**Os02g0180200, Os02g0180200 protein in Oryza sativa**

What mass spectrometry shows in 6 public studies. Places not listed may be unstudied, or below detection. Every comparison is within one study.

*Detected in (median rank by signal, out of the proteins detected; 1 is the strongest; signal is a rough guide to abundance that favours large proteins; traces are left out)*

seedling: rank 820 of 4200 (1 study)
leaf: rank 1900 of 7500 (3 studies, 1500 to 3200)
cultured cells: rank 1300 of 1900 (1 study)
seed: rank 2900 of 6000 (1 study)

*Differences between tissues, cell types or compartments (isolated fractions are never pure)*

Oryza sativa | seed vs leaf | 3.6x higher (n=3)